Seizure protein 6 homolog (SEZ6), Homo sapiens [Q53EL9]

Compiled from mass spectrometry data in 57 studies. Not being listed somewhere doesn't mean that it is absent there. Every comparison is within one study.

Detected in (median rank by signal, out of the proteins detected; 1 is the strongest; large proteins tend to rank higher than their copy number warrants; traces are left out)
  vitreous humor | rank 190 of 640 (3 studies, 140 to 270)
  cerebrospinal fluid | rank 210 of 760 (28 studies, middle half 170 to 260)
  aqueous humor | rank 250 of 740 (6 studies, 140 to 340)
  TT cells | rank 1300 of 8100 (1 study)
  COR-L24 cells | rank 1500 of 8500 (1 study)
  D283 Med cells | rank 1800 of 9600 (1 study)
  medulloblastoma | rank 2500 of 8200 (1 study)
  medulloblastoma tumor | rank 2500 of 8300 (1 study)
  hippocampal graft (Homo sapiens with Mus musculus) | rank 2800 of 7600 (1 study)
  NCI-H660 cells | rank 4000 of 9500 (1 study)
  Merkel cell carcinoma xenograft tumor (Homo sapiens with Mus musculus) | rank 4800 of 11000 (1 study)
  cortical organoids | rank 4200 of 6100 (1 study)
  BE(2)-C cells | rank 5100 of 7400 (1 study)

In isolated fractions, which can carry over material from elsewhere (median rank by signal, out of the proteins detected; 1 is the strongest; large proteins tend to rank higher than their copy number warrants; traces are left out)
  cerebrospinal fluid, depleted of abundant proteins | rank 180 of 750 (3 studies, 160 to 290)
  cerebrospinal fluid, extracellular vesicles | rank 300 of 1300 (1 study)
  NCI-H2081 cells, culture medium | rank 330 of 1400 (1 study)
  cerebrospinal fluid, bead-enriched fraction | rank 390 of 1500 (1 study)
  NBL-S cells, plasma membrane | rank 920 of 4800 (1 study)

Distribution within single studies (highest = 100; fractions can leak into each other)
  TT cells 100, COR-L24 cells 81

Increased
  myelomeningocele vs healthy fetuses — amniotic fluid supernatant from human fetal pregnancies — 22× (n=18)
  cortical organoids (IDMA medium) vs undifferentiated iPSCs — 10-week cortical organoids differentiated from human induced pluripotent stem cells vs human induced pluripotent stem cells (UCLiOO017-A-1 line) — quantified only in IDMA organoid (n=3)
  cortical organoids (BrainPhys medium) vs undifferentiated iPSCs — 10-week cortical organoids differentiated from human induced pluripotent stem cells vs human induced pluripotent stem cells (UCLiOO017-A-1 line) — quantified only in BrainPhys organoid (n=3)
  day 4 vs day 0 of neuronal differentiation — H9 human embryonic stem cells differentiating into induced neurons by NGN2 induction — 1.7× (n=2)
  day 6 vs day 0 of neuronal differentiation — H9 human embryonic stem cells differentiating into induced neurons by NGN2 induction — 2.3× (n=2)
  day 8 vs day 0 of neuronal differentiation — H9 human embryonic stem cells differentiating into induced neurons by NGN2 induction — 2.5× (n=2)
  day 10 vs day 0 of neuronal differentiation — H9 human embryonic stem cells differentiating into induced neurons by NGN2 induction — 3.1× (n=2)
  day 12 vs day 0 of neuronal differentiation — H9 human embryonic stem cells differentiating into induced neurons by NGN2 induction — 3.7× (n=2)
  day 7 of neuronal induction vs undifferentiated iPSCs — human iPSC-derived cells carrying doxycycline-inducible NGN2, cultured feeder-free — quantified only in Day 7 neurons (n=3)
  day 14 of neuronal induction vs undifferentiated iPSCs — human iPSC-derived cells carrying doxycycline-inducible NGN2, cultured feeder-free — quantified only in Day 14 neurons (n=3)
  ONECUT2 induction with doxycycline vs uninduced — human NCI-H510 small cell lung cancer cells with doxycycline-inducible ONECUT2 — 9.7× (n=4)
  day 60 vs day 40 — intact dorsal forebrain-enriched telencephalic organoids grown from human H9 embryonic stem cells — 2.1× (n=3)

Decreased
  0.1% blood spike-in vs no blood — cerebrospinal fluid from human donors — 1.5× (n=4)
  subarachnoid hemorrhage vs control — cerebrospinal fluid from human patients — 1.8× (n=4)
  5 µM FRB56 vs untreated — patient-derived GNS166 glioma stem cells cultured as adherent neural stem cell cultures — 1.9× (n=4)

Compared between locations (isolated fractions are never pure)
  extracellular vesicles vs input CSF — Homo sapiens cerebrospinal fluid — 2.7× lower (n=2, technical repeats)
  hSYN1::dTomato+ neurons vs SOX2::EGFP+ progenitors at day 60 — Homo sapiens — 2.9× higher (n=3)